## CCDC12 Coiled-coil domain containing 12 in Chlorocebus sabaeus [A0A0D9RUD7]

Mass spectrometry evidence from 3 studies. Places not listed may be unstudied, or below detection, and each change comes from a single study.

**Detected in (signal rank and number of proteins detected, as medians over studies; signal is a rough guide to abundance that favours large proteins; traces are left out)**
- Vero E6 cells	rank 2100 of 5100 (2 studies, 2000 to 2100)
- COS-7 cells	rank 3000 of 7900 (1 study)
- Vero E6 cells (Chlorocebus sabaeus with Severe acute respiratory syndrome coronavirus 2)	rank 2500 of 5200 (2 studies, 2300 to 2700)